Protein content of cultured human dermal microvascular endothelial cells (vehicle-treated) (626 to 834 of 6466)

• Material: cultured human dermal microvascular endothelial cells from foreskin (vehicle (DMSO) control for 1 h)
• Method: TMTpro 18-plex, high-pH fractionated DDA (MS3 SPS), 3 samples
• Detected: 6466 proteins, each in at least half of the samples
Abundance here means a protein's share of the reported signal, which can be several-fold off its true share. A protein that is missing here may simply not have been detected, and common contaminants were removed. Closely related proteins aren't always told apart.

AP-2 complex subunit mu (AP2M1) [Q96CW1]: 0.037%; Small nuclear ribonucleoprotein-associated proteins B and B' (SNRPB) [P14678]: 0.037%; Vacuolar protein sorting-associated protein 26A (VPS26A) [O75436]: 0.037%; Tripeptidyl-peptidase 2 (TPP2) [P29144]: 0.037%; Angiotensin-converting enzyme (ACE) [P12821]: 0.037%; Glutathione peroxidase 1 (GPX1) [P07203]: 0.037%; Elongation factor 1-delta (EEF1D) [P29692]: 0.037%; Cullin-5 (CUL5) [Q93034]: 0.037%; Proteasome subunit alpha type-1 (PSMA1) [P25786]: 0.037%; Ubiquitin-like modifier-activating enzyme 6 (UBA6) [A0AVT1]: 0.037%; Electron transfer flavoprotein subunit alpha, mitochondrial (ETFA) [P13804]: 0.037%; Xaa-Pro aminopeptidase 1 (XPNPEP1) [Q9NQW7]: 0.037%; Large ribosomal subunit protein uL23 (RPL23A) [P62750]: 0.037%; Keratin, type I cytoskeletal 19 (KRT19) [P08727]: 0.037%; Cell division cycle 5-like protein (CDC5L) [Q99459]: 0.036%; Endoplasmic reticulum resident protein 29 (ERP29) [P30040]: 0.036%; Tropomodulin-3 (TMOD3) [Q9NYL9]: 0.036%; 26S proteasome regulatory subunit 10B (PSMC6) [P62333]: 0.036%; Glyoxalase domain-containing protein 4 (GLOD4) [Q9HC38]: 0.036%; Ras-related protein Rab-1A (RAB1A) [P62820]: 0.036%; DNA replication licensing factor MCM6 (MCM6) [Q14566]: 0.036%; Probable ATP-dependent RNA helicase DDX5 (DDX5) [P17844]: 0.036%; Protein TANC1 (TANC1) [Q9C0D5]: 0.036%; Probable ATP-dependent RNA helicase DDX23 (DDX23) [Q9BUQ8]: 0.036%; High mobility group protein HMG-I/HMG-Y (HMGA1) [P17096]: 0.036%; GTP-binding nuclear protein Ran (RAN) [P62826]: 0.036%; Protein SON (SON) [P18583]: 0.036%; RNA-binding protein Raly (RALY) [Q9UKM9]: 0.036%.
Ras-related protein Rab-2A (RAB2A) [P61019]: 0.036%; Glutathione S-transferase kappa 1 (GSTK1) [Q9Y2Q3]: 0.036%; GMP synthase [glutamine-hydrolyzing] (GMPS) [P49915]: 0.036%; Sorbin and SH3 domain-containing protein 2 (SORBS2) [O94875]: 0.036%; Macrophage mannose receptor 1 (MRC1) [P22897]: 0.036%; Ras GTPase-activating protein-binding protein 1 (G3BP1) [Q13283]: 0.036%; 26S proteasome non-ATPase regulatory subunit 12 (PSMD12) [O00232]: 0.036%; Prefoldin subunit 3 (VBP1) [P61758]: 0.036%; DNA replication licensing factor MCM7 (MCM7) [P33993]: 0.036%; Large ribosomal subunit protein uL1 (RPL10A) [P62906]: 0.036%; Tyrosine-protein kinase BAZ1B (BAZ1B) [Q9UIG0]: 0.036%; Tumor protein D54 (TPD52L2) [O43399]: 0.036%; Mannosyl-oligosaccharide glucosidase (MOGS) [Q13724]: 0.036%; Large ribosomal subunit protein uL22 (RPL17) [P18621]: 0.035%; Integrin alpha-2 (ITGA2) [P17301]: 0.035%; PDZ and LIM domain protein 5 (PDLIM5) [Q96HC4]: 0.035%; Flotillin-2 (FLOT2) [Q14254]: 0.035%; Eukaryotic translation initiation factor 2A (EIF2A) [Q9BY44]: 0.035%; SUMO-activating enzyme subunit 1 (SAE1) [Q9UBE0]: 0.035%; High mobility group protein B1 (HMGB1) [P09429]: 0.035%; Catenin delta-1 (CTNND1) [O60716]: 0.035%; Phosphatidylethanolamine-binding protein 1 (PEBP1) [P30086]: 0.035%; SWI/SNF complex subunit SMARCC2 (SMARCC2) [Q8TAQ2]: 0.035%; Fermitin family homolog 3 (FERMT3) [Q86UX7]: 0.035%; Alpha-adducin (ADD1) [P35611]: 0.035%; Leucine-rich repeat-containing protein 47 (LRRC47) [Q8N1G4]: 0.035%; Large ribosomal subunit protein eL20 (RPL18A) [Q02543]: 0.035%; C-Jun-amino-terminal kinase-interacting protein 4 (SPAG9) [O60271]: 0.035%.
Presequence protease, mitochondrial (PITRM1) [Q5JRX3]: 0.035%; Insulin-like growth factor 2 mRNA-binding protein 2 (IGF2BP2) [Q9Y6M1]: 0.035%; Ras-related protein Rab-7a (RAB7A) [P51149]: 0.035%; Ubiquitin-conjugating enzyme E2 L3 (UBE2L3) [P68036]: 0.035%; Serine-threonine kinase receptor-associated protein (STRAP) [Q9Y3F4]: 0.035%; Cytosolic non-specific dipeptidase (CNDP2) [Q96KP4]: 0.035%; Histidine--tRNA ligase, cytoplasmic (HARS1) [P12081]: 0.035%; Non-selective voltage-gated ion channel VDAC2 (VDAC2) [P45880]: 0.035%; B-cell receptor-associated protein 31 (BCAP31) [P51572]: 0.035%; 14-3-3 protein theta (YWHAQ) [P27348]: 0.035%; Acyl-coenzyme A thioesterase 9, mitochondrial (ACOT9) [Q9Y305]: 0.035%; Rab GDP dissociation inhibitor alpha (GDI1) [P31150]: 0.035%; Small ribosomal subunit protein uS17 (RPS11) [P62280]: 0.035%; Small ribosomal subunit protein eS19 (RPS19) [P39019]: 0.035%; Synaptic vesicle membrane protein VAT-1 homolog (VAT1) [Q99536]: 0.035%; Hsc70-interacting protein (ST13) [P50502]: 0.035%; Condensin complex subunit 1 (NCAPD2) [Q15021]: 0.035%; Tyrosine-protein kinase JAK1 (JAK1) [P23458]: 0.035%; Importin-9 (IPO9) [Q96P70]: 0.034%; Nucleolar transcription factor 1 (UBTF) [P17480]: 0.034%; Polypyrimidine tract-binding protein 1 (PTBP1) [P26599]: 0.034%; Integrin alpha-V (ITGAV) [P06756]: 0.034%; Protein mago nashi homolog (MAGOH) [P61326]: 0.034%; Unconventional myosin-Ie (MYO1E) [Q12965]: 0.034%; Serrate RNA effector molecule homolog (SRRT) [Q9BXP5]: 0.034%; F-actin-capping protein subunit alpha-2 (CAPZA2) [P47755]: 0.034%; Heme oxygenase 2 (HMOX2) [P30519]: 0.034%; Glutamine--fructose-6-phosphate aminotransferase [isomerizing] 1 (GFPT1) [Q06210]: 0.034%.
Superkiller complex protein 3 (SKIC3) [Q6PGP7]: 0.034%; Host cell factor 1 (HCFC1) [P51610]: 0.034%; Prolyl 4-hydroxylase subunit alpha-1 (P4HA1) [P13674]: 0.034%; UDP-glucose 6-dehydrogenase (UGDH) [O60701]: 0.034%; Ribosomal L1 domain-containing protein 1 (RSL1D1) [O76021]: 0.034%; Nucleoporin p54 (NUP54) [Q7Z3B4]: 0.034%; Triple functional domain protein (TRIO) [O75962]: 0.034%; Zyxin (ZYX) [Q15942]: 0.034%; U1 small nuclear ribonucleoprotein 70 kDa (SNRNP70) [P08621]: 0.034%; Inhibitor of nuclear factor kappa-B kinase-interacting protein (IKBIP) [Q70UQ0]: 0.034%; Sorting nexin-12 (SNX12) [Q9UMY4]: 0.034%; Large ribosomal subunit protein uL14 (RPL23) [P62829]: 0.034%; Sister chromatid cohesion protein PDS5 homolog B (PDS5B) [Q9NTI5]: 0.034%; Tyrosine-protein kinase CSK (CSK) [P41240]: 0.034%; Complex I assembly factor ACAD9, mitochondrial (ACAD9) [Q9H845]: 0.034%; Muscleblind-like protein 1 (MBNL1) [Q9NR56]: 0.034%; Piezo-type mechanosensitive ion channel component 1 (PIEZO1) [Q92508]: 0.034%; Jupiter microtubule associated homolog 2 (JPT2) [Q9H910]: 0.034%; Gelsolin (GSN) [P06396]: 0.034%; Destrin (DSTN) [P60981]: 0.034%; Chloride intracellular channel protein 4 (CLIC4) [Q9Y696]: 0.033%; Myosin light polypeptide 6 (MYL6) [P60660]: 0.033%; Inositol 1,4,5-trisphosphate-gated calcium channel ITPR3 (ITPR3) [Q14573]: 0.033%; CLIP-associating protein 1 (CLASP1) [Q7Z460]: 0.033%; Phosphoacetylglucosamine mutase (PGM3) [O95394]: 0.033%; Centrosomal protein of 170 kDa (CEP170) [Q5SW79]: 0.033%; Flotillin-1 (FLOT1) [O75955]: 0.033%; Alkyldihydroxyacetonephosphate synthase, peroxisomal (AGPS) [O00116]: 0.033%.
Acidic leucine-rich nuclear phosphoprotein 32 family member A (ANP32A) [P39687]: 0.033%; Delta-1-pyrroline-5-carboxylate synthase (ALDH18A1) [P54886]: 0.033%; Serpin B6 (SERPINB6) [P35237]: 0.033%; Cytospin-A (SPECC1L) [Q69YQ0]: 0.033%; DnaJ homolog subfamily A member 1 (DNAJA1) [P31689]: 0.033%; Exocyst complex component 4 (EXOC4) [Q96A65]: 0.033%; E3 UFM1-protein ligase 1 (UFL1) [O94874]: 0.033%; Small ribosomal subunit protein eS4, X isoform (RPS4X) [P62701]: 0.033%; Serine/threonine-protein kinase 10 (STK10) [O94804]: 0.033%; Vesicle-associated membrane protein-associated protein A (VAPA) [Q9P0L0]: 0.033%; Thioredoxin-dependent peroxide reductase, mitochondrial (PRDX3) [P30048]: 0.033%; RNA-binding protein 25 (RBM25) [P49756]: 0.033%; Twinfilin-1 (TWF1) [Q12792]: 0.033%; Signal recognition particle subunit SRP54 (SRP54) [P61011]: 0.033%; 1-phosphatidylinositol 4,5-bisphosphate phosphodiesterase beta-3 (PLCB3) [Q01970]: 0.033%; Dolichyl-diphosphooligosaccharide--protein glycosyltransferase 48 kDa subunit (DDOST) [P39656]: 0.033%; Heat shock protein 75 kDa, mitochondrial (TRAP1) [Q12931]: 0.033%; Myosin regulatory light chain 12B (MYL12B) [O14950]: 0.033%; Zinc finger protein 638 (ZNF638) [Q14966]: 0.033%; Asparagine--tRNA ligase, cytoplasmic (NARS1) [O43776]: 0.033%; DNA repair protein RAD50 (RAD50) [Q92878]: 0.033%; Eukaryotic translation initiation factor 3 subunit E (EIF3E) [P60228]: 0.033%; PC4 and SFRS1-interacting protein (PSIP1) [O75475]: 0.033%; Casein kinase I isoform alpha (CSNK1A1) [P48729]: 0.033%; Radixin (RDX) [P35241]: 0.033%; Large ribosomal subunit protein eL13 (RPL13) [P26373]: 0.033%; ADP-ribosylation factor 4 (ARF4) [P18085]: 0.033%; Glutamate dehydrogenase 1, mitochondrial (GLUD1) [P00367]: 0.032%.
DNA-directed RNA polymerase II subunit RPB1 (POLR2A) [P24928]: 0.032%; Sec1 family domain-containing protein 1 (SCFD1) [Q8WVM8]: 0.032%; 26S proteasome non-ATPase regulatory subunit 4 (PSMD4) [P55036]: 0.032%; GTPase IMAP family member 8 (GIMAP8) [Q8ND71]: 0.032%; Proteasome activator complex subunit 3 (PSME3) [P61289]: 0.032%; Tubulin alpha-4A chain (TUBA4A) [P68366]: 0.032%; RNA cytidine acetyltransferase (NAT10) [Q9H0A0]: 0.032%; Signal recognition particle subunit SRP72 (SRP72) [O76094]: 0.032%; E3 ubiquitin/ISG15 ligase TRIM25 (TRIM25) [Q14258]: 0.032%; RNA-binding protein 28 (RBM28) [Q9NW13]: 0.032%; Spliceosome RNA helicase DDX39B (DDX39B) [Q13838]: 0.032%; Cytoplasmic aconitate hydratase (ACO1) [P21399]: 0.032%; Rho GTPase-activating protein 1 (ARHGAP1) [Q07960]: 0.032%; Hepatoma-derived growth factor (HDGF) [P51858]: 0.032%; Superkiller complex protein 2 (SKIC2) [Q15477]: 0.032%; V-type proton ATPase catalytic subunit A (ATP6V1A) [P38606]: 0.032%; 5'-nucleotidase (NT5E) [P21589]: 0.032%; Sterol-4-alpha-carboxylate 3-dehydrogenase, decarboxylating (NSDHL) [Q15738]: 0.032%; Prolyl endopeptidase (PREP) [P48147]: 0.032%; WD40 repeat-containing protein SMU1 (SMU1) [Q2TAY7]: 0.032%; Alpha-taxilin (TXLNA) [P40222]: 0.032%; Calpain-1 catalytic subunit (CAPN1) [P07384]: 0.032%; Phosphatidylinositol 3,4,5-trisphosphate 5-phosphatase 1 (INPP5D) [Q92835]: 0.032%; Neurolysin, mitochondrial (NLN) [Q9BYT8]: 0.032%; Plasma membrane calcium-transporting ATPase 4 (ATP2B4) [P23634]: 0.032%; DnaJ homolog subfamily B member 4 (DNAJB4) [Q9UDY4]: 0.032%; Exocyst complex component 8 (EXOC8) [Q8IYI6]: 0.032%; Large ribosomal subunit protein eL31 (RPL31) [P62899]: 0.031%.
Vacuolar protein sorting-associated protein 29 (VPS29) [Q9UBQ0]: 0.031%; GTP:AMP phosphotransferase AK3, mitochondrial (AK3) [Q9UIJ7]: 0.031%; ATP-dependent RNA helicase DDX42 (DDX42) [Q86XP3]: 0.031%; Monofunctional C1-tetrahydrofolate synthase, mitochondrial (MTHFD1L) [Q6UB35]: 0.031%; NADH-cytochrome b5 reductase 3 (CYB5R3) [P00387]: 0.031%; RNA-binding protein RO60 (RO60) [P10155]: 0.031%; Translocation protein SEC63 homolog (SEC63) [Q9UGP8]: 0.031%; 3-ketoacyl-CoA thiolase, mitochondrial (ACAA2) [P42765]: 0.031%; Parkinson disease protein 7 (PARK7) [Q99497]: 0.031%; Melanoma-associated antigen D2 (MAGED2) [Q9UNF1]: 0.031%; Nucleolar protein 58 (NOP58) [Q9Y2X3]: 0.031%; Phosphoglucomutase-1 (PGM1) [P36871]: 0.031%; ATP synthase peripheral stalk subunit b, mitochondrial (ATP5PB) [P24539]: 0.031%; Integrin alpha-6 (ITGA6) [P23229]: 0.031%; Septin-11 (SEPTIN11) [Q9NVA2]: 0.031%; Branched-chain-amino-acid aminotransferase, cytosolic (BCAT1) [P54687]: 0.031%; Glucosamine-6-phosphate deaminase 1 (GNPDA1) [P46926]: 0.031%; Poly(rC)-binding protein 2 (PCBP2) [Q15366]: 0.031%; Ubiquitin carboxyl-terminal hydrolase isozyme L1 (UCHL1) [P09936]: 0.031%; Carnitine O-palmitoyltransferase 1, liver isoform (CPT1A) [P50416]: 0.031%; Large ribosomal subunit protein uL11 (RPL12) [P30050]: 0.031%; SWI/SNF-related matrix-associated actin-dependent regulator of chromatin subfamily A member 5 (SMARCA5) [O60264]: 0.031%; Ataxin-2-like protein (ATXN2L) [Q8WWM7]: 0.031%; Sorting nexin-6 (SNX6) [Q9UNH7]: 0.031%; Succinate--CoA ligase [ADP-forming] subunit beta, mitochondrial (SUCLA2) [Q9P2R7]: 0.031%; 14-3-3 protein beta/alpha (YWHAB) [P31946]: 0.031%; N-acetylneuraminate-9-phosphate synthase (NANS) [Q9NR45]: 0.031%; Aspartate aminotransferase, cytoplasmic (GOT1) [P17174]: 0.031%.
Multidrug resistance-associated protein 1 (ABCC1) [P33527]: 0.031%; Serine/arginine-rich splicing factor 9 (SRSF9) [Q13242]: 0.031%; SH3 domain-containing kinase-binding protein 1 (SH3KBP1) [Q96B97]: 0.03%; 26S proteasome regulatory subunit 4 (PSMC1) [P62191]: 0.03%; Neutral cholesterol ester hydrolase 1 (NCEH1) [Q6PIU2]: 0.03%; Coactosin-like protein (COTL1) [Q14019]: 0.03%; 17S U2 SnRNP complex component HTATSF1 (HTATSF1) [O43719]: 0.03%; Serine/threonine-protein kinase N2 (PKN2) [Q16513]: 0.03%; GrpE protein homolog 1, mitochondrial (GRPEL1) [Q9HAV7]: 0.03%; Apoptosis-inducing factor 1, mitochondrial (AIFM1) [O95831]: 0.03%; Ribonuclease inhibitor (RNH1) [P13489]: 0.03%; Golgi-specific brefeldin A-resistance guanine nucleotide exchange factor 1 (GBF1) [Q92538]: 0.03%; V-type proton ATPase subunit C 1 (ATP6V1C1) [P21283]: 0.03%.